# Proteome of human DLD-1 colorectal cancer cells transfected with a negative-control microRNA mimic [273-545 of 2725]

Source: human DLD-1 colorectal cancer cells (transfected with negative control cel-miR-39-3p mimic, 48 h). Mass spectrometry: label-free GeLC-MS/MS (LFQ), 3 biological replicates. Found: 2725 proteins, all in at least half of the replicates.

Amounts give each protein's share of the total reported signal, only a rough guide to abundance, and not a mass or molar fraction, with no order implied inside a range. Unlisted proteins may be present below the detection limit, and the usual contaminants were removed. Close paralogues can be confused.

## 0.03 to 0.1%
* AARS1 Alanine--tRNA ligase, cytoplasmic [P49588]
* ABCE1 ATP-binding cassette sub-family E member 1 [P61221]
* ACAT1 Acetyl-CoA acetyltransferase, mitochondrial [P24752]
* ACTN4 Alpha-actinin-4 [O43707]
* ACTR3/ACTR3B/ACTR3C Actin-related protein 3 [P61158]
* AGR2 Anterior gradient protein 2 homolog [O95994]
* AHSA1 Activator of 90 kDa heat shock protein ATPase homolog 1 [O95433]
* AIMP1 Aminoacyl tRNA synthase complex-interacting multifunctional protein 1 [Q12904]
* AK2 Adenylate kinase 2, mitochondrial [P54819]
* ALDH18A1 Delta-1-pyrroline-5-carboxylate synthase [P54886]
* ALYREF THO complex subunit 4 [Q86V81]
* ANP32A/ANP32D/ANP32CP Acidic leucine-rich nuclear phosphoprotein 32 family member A [P39687]
* ANXA11 Annexin A11 [P50995]
* ANXA4 Annexin A4 [P09525]
* ANXA6 Annexin A6 [P08133]
* AP2B1 AP-2 complex subunit beta [P63010]
* APEX1 DNA repair nuclease/redox regulator APEX1 [P27695]
* ARF1/ARF3 ADP-ribosylation factor 1 [P84077]
* ARPC1B Actin-related protein 2/3 complex subunit 1B [O15143]
* ARPC2 Actin-related protein 2/3 complex subunit 2 [O15144]
* ATAD3A/ATAD3B ATPase family AAA domain-containing protein 3A [Q9NVI7]
* ATP2A2/ATP2A1/ATP2A3 Sarcoplasmic/endoplasmic reticulum calcium ATPase 2 [P16615]
* ATP6V1A V-type proton ATPase catalytic subunit A [P38606]
* BSG Basigin [P35613]
* CAD/CPS1 Multifunctional protein CAD [P27708]
* CAPN1 Calpain-1 catalytic subunit [P07384]
* CAPRIN1 Caprin-1 [Q14444]
* CAPZA1 F-actin-capping protein subunit alpha-1 [P52907]
* CAPZB F-actin-capping protein subunit beta [P47756]
* CBX3 Chromobox protein homolog 3 [Q13185]
* CDC37 Hsp90 co-chaperone Cdc37 [Q16543]
* CENPF Centromere protein F [P49454]
* CHORDC1 Cysteine and histidine-rich domain-containing protein 1 [Q9UHD1]
* CKAP4 Cytoskeleton-associated protein 4 [Q07065]
* CNDP2 Cytosolic non-specific dipeptidase [Q96KP4]
* COPA Coatomer subunit alpha [P53621]
* COPB1 Coatomer subunit beta [P53618]
* COPB2 Coatomer subunit beta' [P35606]
* CORO1C/CORO6 Coronin-1C [Q9ULV4]
* CPNE3/CPNE8/CPNE5/… Copine-3 [O75131]
* CRYZ Quinone oxidoreductase [Q08257]
* CSDE1 Cold shock domain-containing protein E1 [O75534]
* CSTB Cystatin-B [P04080]
* CTNNA1/CTNNA2 Catenin alpha-1 [P35221]
* CTNNB1 Catenin beta-1 [P35222]
* CTTN Src substrate cortactin [Q14247]
* CYB5B Cytochrome b5 type B [O43169]
* CYCS Cytochrome c [P99999]
* DARS1 Aspartate--tRNA ligase, cytoplasmic [P14868]
* DDOST Dolichyl-diphosphooligosaccharide--protein glycosyltransferase 48 kDa subunit [P39656]
* DDX17 Probable ATP-dependent RNA helicase DDX17 [Q92841]
* DNAJA1 DnaJ homolog subfamily A member 1 [P31689]
* DSG2 Desmoglein-2 [Q14126]
* DSP Desmoplakin [P15924]
* ECHS1 Enoyl-CoA hydratase, mitochondrial [P30084]
* EEF1B2 Elongation factor 1-beta [P24534]
* EFTUD2 116 kDa U5 small nuclear ribonucleoprotein component [Q15029]
* EIF3B Eukaryotic translation initiation factor 3 subunit B [P55884]
* EIF3D Eukaryotic translation initiation factor 3 subunit D [O15371]
* EIF3E Eukaryotic translation initiation factor 3 subunit E [P60228]
* EIF3F Eukaryotic translation initiation factor 3 subunit F [O00303]
* EIF3I Eukaryotic translation initiation factor 3 subunit I [Q13347]
* EIF3L Eukaryotic translation initiation factor 3 subunit L [Q9Y262]
* EIF4B Eukaryotic translation initiation factor 4B [P23588]
* EIF4G2 Eukaryotic translation initiation factor 4 gamma 2 [P78344]
* EIF4H Eukaryotic translation initiation factor 4H [Q15056]
* ELAVL1/ELAVL2/ELAVL4 ELAV-like protein 1 [Q15717]
* ERP29 Endoplasmic reticulum resident protein 29 [P30040]
* ETFB Electron transfer flavoprotein subunit beta [P38117]
* EWSR1 RNA-binding protein EWS [Q01844]
* FABP5/FABP5P3 Fatty acid-binding protein 5 [Q01469]
* FARSB Phenylalanine--tRNA ligase beta subunit [Q9NSD9]
* FAT1 Protocadherin Fat 1 [Q14517]
* FBL rRNA 2'-O-methyltransferase fibrillarin [P22087]
* FEN1 Flap endonuclease 1 [P39748]
* FKBP3 Peptidyl-prolyl cis-trans isomerase FKBP3 [Q00688]
* FSCN1 Fascin [Q16658]
* FUS RNA-binding protein FUS [P35637]
* GART Trifunctional purine biosynthetic protein adenosine-3 [P22102]
* GCN1 Stalled ribosome sensor GCN1 [Q92616]
* GLO1 Lactoylglutathione lyase [Q04760]
* GLS Glutaminase kidney isoform, mitochondrial [O94925]
* GMPS GMP synthase [glutamine-hydrolyzing] [P49915]
* GOT1 Aspartate aminotransferase, cytoplasmic [P17174]
* GSPT1 Eukaryotic peptide chain release factor GTP-binding subunit ERF3A [P15170]
* GSTO1 Glutathione S-transferase omega-1 [P78417]
* H2AC6/H2AC25/H2AC4/… Histone H2A type 1-C [Q93077]
* H2AZ2/H2AZ1 Histone H2A.V [Q71UI9]
* HADHA Trifunctional enzyme subunit alpha, mitochondrial [P40939]
* HDGF Hepatoma-derived growth factor [P51858]
* HDLBP Vigilin [Q00341]
* HINT1 Adenosine 5'-monophosphoramidase HINT1 [P49773]
* HNRNPA0 Heterogeneous nuclear ribonucleoprotein A0 [Q13151]
* HNRNPDL Heterogeneous nuclear ribonucleoprotein D-like [O14979]
* HNRNPH3 Heterogeneous nuclear ribonucleoprotein H3 [P31942]
* HNRNPR Heterogeneous nuclear ribonucleoprotein R [O43390]
* HSD17B4 Peroxisomal multifunctional enzyme type 2 [P51659]
* HYOU1/TEX15 Hypoxia up-regulated protein 1 [Q9Y4L1]
* IARS1 Isoleucine--tRNA ligase, cytoplasmic [P41252]
* IDH2 Isocitrate dehydrogenase [NADP], mitochondrial [P48735]
* IMMT MICOS complex subunit MIC60 [Q16891]
* IQGAP1 Ras GTPase-activating-like protein IQGAP1 [P46940]
* ISG15 Ubiquitin-like protein ISG15 [P05161]
* KARS1 Lysine--tRNA ligase [Q15046]
* KHDRBS1/KHDRBS2 KH domain-containing, RNA-binding, signal transduction-associated protein 1 [Q07666]
* KIF5B/KIF5C Kinesin-1 heavy chain [P33176]
* KPNA2 Importin subunit alpha-1 [P52292]
* LAP3 Cytosol aminopeptidase [P28838]
* LASP1 LIM and SH3 domain protein 1 [Q14847]
* LIMA1 LIM domain and actin-binding protein 1 [Q9UHB6]
* LRRC59 Leucine-rich repeat-containing protein 59 [Q96AG4]
* LTA4H Leukotriene A-4 hydrolase [P09960]
* MAP4 Microtubule-associated protein 4 [P27816]
* MARS1 Methionine--tRNA ligase, cytoplasmic [P56192]
* MAT2A/MAT1A S-adenosylmethionine synthase isoform type-2 [P31153]
* MCM2 DNA replication licensing factor MCM2 [P49736]
* MCM3 DNA replication licensing factor MCM3 [P25205]
* MCM4 DNA replication licensing factor MCM4 [P33991]
* MCM6 DNA replication licensing factor MCM6 [Q14566]
* MCM7 DNA replication licensing factor MCM7 [P33993]
* METAP2 Methionine aminopeptidase 2 [P50579]
* MIF Macrophage migration inhibitory factor [P14174]
* MKI67 Proliferation marker protein Ki-67 [P46013]
* MYL6/MYL6B Myosin light polypeptide 6 [P60660]
* MYO6 Unconventional myosin-VI [Q9UM54]
* MYOF Myoferlin [Q9NZM1]
* NACA Nascent polypeptide-associated complex subunit alpha [Q13765]
* NARS1 Asparagine--tRNA ligase, cytoplasmic [O43776]
* NEDD4 E3 ubiquitin-protein ligase NEDD4 [P46934]
* NOLC1 Nucleolar and coiled-body phosphoprotein 1 [Q14978]
* NOP2 28S rRNA (cytosine(4447)-C(5))-methyltransferase [P46087]
* NOP56 Nucleolar protein 56 [O00567]
* NOP58 Nucleolar protein 58 [Q9Y2X3]
* NPEPPS/NPEPPSL1 Puromycin-sensitive aminopeptidase [P55786]
* NQO1 NAD(P)H dehydrogenase [quinone] 1 [P15559]
* NUMA1 Nuclear mitotic apparatus protein 1 [Q14980]
* OAT Ornithine aminotransferase, mitochondrial [P04181]
* PABPC4/PABPC4L Polyadenylate-binding protein 4 [Q13310]
* PCBP2/PCBP3 Poly(rC)-binding protein 2 [Q15366]
* PDLIM5 PDZ and LIM domain protein 5 [Q96HC4]
* PFKP ATP-dependent 6-phosphofructokinase, platelet type [Q01813]
* PNPT1 Polyribonucleotide nucleotidyltransferase 1, mitochondrial [Q8TCS8]
* POR NADPH--cytochrome P450 reductase [P16435]
* PPP1CA Serine/threonine-protein phosphatase PP1-alpha catalytic subunit [P62136]
* PRDX3 Thioredoxin-dependent peroxide reductase, mitochondrial [P30048]
* PRDX5 Peroxiredoxin-5, mitochondrial [P30044]
* PRKCSH Glucosidase 2 subunit beta [P14314]
* PRMT1/PRMT8 Protein arginine N-methyltransferase 1 [Q99873]
* PRPF19 Pre-mRNA-processing factor 19 [Q9UMS4]
* PRPF8 Pre-mRNA-processing-splicing factor 8 [Q6P2Q9]
* PSMA3 Proteasome subunit alpha type-3 [P25788]
* PSMA4 Proteasome subunit alpha type-4 [P25789]
* PSMA5 Proteasome subunit alpha type-5 [P28066]
* PSMA6 Proteasome subunit alpha type-6 [P60900]
* PSMB1 Proteasome subunit beta type-1 [P20618]
* PSMB5 Proteasome subunit beta type-5 [P28074]
* PSMC1 26S proteasome regulatory subunit 4 [P62191]
* PSMC2 26S proteasome regulatory subunit 7 [P35998]
* PSMC4 26S proteasome regulatory subunit 6B [P43686]
* PSMC5 26S proteasome regulatory subunit 8 [P62195]
* PSMC6 26S proteasome regulatory subunit 10B [P62333]
* PSMD1 26S proteasome non-ATPase regulatory subunit 1 [Q99460]
* PSMD12 26S proteasome non-ATPase regulatory subunit 12 [O00232]
* PSMD13 26S proteasome non-ATPase regulatory subunit 13 [Q9UNM6]
* PSMD3 26S proteasome non-ATPase regulatory subunit 3 [O43242]
* PSMD6 26S proteasome non-ATPase regulatory subunit 6 [Q15008]
* PSMD7 26S proteasome non-ATPase regulatory subunit 7 [P51665]
* PSME1 Proteasome activator complex subunit 1 [Q06323]
* PSME2 Proteasome activator complex subunit 2 [Q9UL46]
* PTGES3 Prostaglandin E synthase 3 [Q15185]
* PTMA Prothymosin alpha [P06454]
* QARS1 Glutamine--tRNA ligase [P47897]
* RAB11B/RAB11A Ras-related protein Rab-11B [Q15907]
* RAB1B/RAB1C/RAB15 Ras-related protein Rab-1B [Q9H0U4]
* RAB7A Ras-related protein Rab-7a [P51149]
* RAC1 Ras-related C3 botulinum toxin substrate 1 [P63000]
* RAD23B UV excision repair protein RAD23 homolog B [P54727]
* RANBP1 Ran-specific GTPase-activating protein [P43487]
* RBBP7 Histone-binding protein RBBP7 [Q16576]
* RBM14 RNA-binding protein 14 [Q96PK6]
* RCC1 Regulator of chromosome condensation [P18754]
* RCC2 Protein RCC2 [Q9P258]
* RCN1 Reticulocalbin-1 [Q15293]
* RNH1 Ribonuclease inhibitor [P13489]
* RPL10/RPL10L Large ribosomal subunit protein uL16 [P27635]
* RPL11 Large ribosomal subunit protein uL5 [P62913]
* RPL14 Large ribosomal subunit protein eL14 [P50914]
* RPL15 Large ribosomal subunit protein eL15 [P61313]
* RPL18 Large ribosomal subunit protein eL18 [Q07020]
* RPL19 Large ribosomal subunit protein eL19 [P84098]
* RPL21 Large ribosomal subunit protein eL21 [P46778]
* RPL23 Large ribosomal subunit protein uL14 [P62829]
* RPL26 Large ribosomal subunit protein uL24 [P61254]
* RPL27A Large ribosomal subunit protein uL15 [P46776]
* RPL29 Large ribosomal subunit protein eL29 [P47914]
* RPL30 Large ribosomal subunit protein eL30 [P62888]
* RPL35 Large ribosomal subunit protein uL29 [P42766]
* RPL36 Large ribosomal subunit protein eL36 [Q9Y3U8]
* RPL38 Large ribosomal subunit protein eL38 [P63173]
* RPL9 Large ribosomal subunit protein uL6 [P32969]
* RPN2 Dolichyl-diphosphooligosaccharide--protein glycosyltransferase subunit 2 [P04844]
* RPS10/RPS10P5 Small ribosomal subunit protein eS10 [P46783]
* RPS15A Small ribosomal subunit protein uS8 [P62244]
* RPS17 Small ribosomal subunit protein eS17 [P08708]
* RPS27 Small ribosomal subunit protein eS27 [P42677]
* RPS5 Small ribosomal subunit protein uS7 [P46782]
* RRBP1 Ribosome-binding protein 1 [Q9P2E9]
* RRM1 Ribonucleoside-diphosphate reductase large subunit [P23921]
* RSL1D1 Ribosomal L1 domain-containing protein 1 [O76021]
* RTN4 Reticulon-4 [Q9NQC3]
* RUVBL1 RuvB-like 1 [Q9Y265]
* RUVBL2 RuvB-like 2 [Q9Y230]
* S100A10 Protein S100-A10 [P60903]
* SARS1 Serine--tRNA ligase, cytoplasmic [P49591]
* SEPTIN2 Septin-2 [Q15019]
* SEPTIN9 Septin-9 [Q9UHD8]
* SERPINB1 Leukocyte elastase inhibitor [P30740]
* SERPINH1 Serpin H1 [P50454]
* SF3A1 Splicing factor 3A subunit 1 [Q15459]
* SF3B1 Splicing factor 3B subunit 1 [O75533]
* SF3B2 Splicing factor 3B subunit 2 [Q13435]
* SF3B3 Splicing factor 3B subunit 3 [Q15393]
* SLC25A3 Solute carrier family 25 member 3 [Q00325]
* SLC2A1 Solute carrier family 2, facilitated glucose transporter member 1 [P11166]
* SMARCA5 SWI/SNF-related matrix-associated actin-dependent regulator of chromatin subfamily A member 5 [O60264]
* SNRNP70 U1 small nuclear ribonucleoprotein 70 kDa [P08621]
* SOD1 Superoxide dismutase [Cu-Zn] [P00441]
* SRRM2 Serine/arginine repetitive matrix protein 2 [Q9UQ35]
* SRSF1 Serine/arginine-rich splicing factor 1 [Q07955]
* SRSF3 Serine/arginine-rich splicing factor 3 [P84103]
* SRSF6 Serine/arginine-rich splicing factor 6 [Q13247]
* SRSF7 Serine/arginine-rich splicing factor 7 [Q16629]
* SSRP1 FACT complex subunit SSRP1 [Q08945]
* STAU1 Double-stranded RNA-binding protein Staufen homolog 1 [O95793]
* STRAP Serine-threonine kinase receptor-associated protein [Q9Y3F4]
* SUGT1 Protein SGT1 homolog [Q9Y2Z0]
* TAGLN2/TAGLN3 Transgelin-2 [P37802]
* TARS1 Threonine--tRNA ligase 1, cytoplasmic [P26639]
* TBCA Tubulin-specific chaperone A [O75347]
* THRAP3 Thyroid hormone receptor-associated protein 3 [Q9Y2W1]
* TMPO Lamina-associated polypeptide 2, isoform alpha [P42166]
* TNPO1 Transportin-1 [Q92973]
* TPR Nucleoprotein TPR [P12270]
* TPT1/TPT1P8 Translationally-controlled tumor protein [P13693]
* TRAP1 Heat shock protein 75 kDa, mitochondrial [Q12931]
* TTLL12 Tubulin--tyrosine ligase-like protein 12 [Q14166]
* TUBA1C Tubulin alpha-1C chain [Q9BQE3]
* TUBB8 Tubulin beta-8 chain [Q3ZCM7]
* TXN Thioredoxin [P10599]
* TXNDC5 Thioredoxin domain-containing protein 5 [Q8NBS9]
* UQCRC1 Cytochrome b-c1 complex subunit 1, mitochondrial [P31930]
* UQCRC2 Cytochrome b-c1 complex subunit 2, mitochondrial [P22695]
* USO1 General vesicular transport factor p115 [O60763]
* USP14 Ubiquitin carboxyl-terminal hydrolase 14 [P54578]
* USP5 Ubiquitin carboxyl-terminal hydrolase 5 [P45974]
* WARS1 Tryptophan--tRNA ligase, cytoplasmic [P23381]
* XPO1 Exportin-1 [O14980]
* XRN2 5'-3' exoribonuclease 2 [Q9H0D6]
* YWHAG 14-3-3 protein gamma [P61981]
* YWHAH 14-3-3 protein eta [Q04917]

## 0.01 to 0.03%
* API5 Apoptosis inhibitor 5 [Q9BZZ5]
* EDF1 Endothelial differentiation-related factor 1 [O60869]
* EFHD2/EFHD1 EF-hand domain-containing protein D2 [Q96C19]
* EIF3G Eukaryotic translation initiation factor 3 subunit G [O75821]
* EIF3H Eukaryotic translation initiation factor 3 subunit H [O15372]
* EIF6 Eukaryotic translation initiation factor 6 [P56537]
* FDPS Farnesyl pyrophosphate synthase [P14324]
* NSFL1C NSFL1 cofactor p47 [Q9UNZ2]
* PLIN3 Perilipin-3 [O60664]
* PLS3 Plastin-3 [P13797]
* RHOA Transforming protein RhoA [P61586]
* RPL32 Large ribosomal subunit protein eL32 [P62910]
* UBE2N/UBE2NL Ubiquitin-conjugating enzyme E2 N [P61088]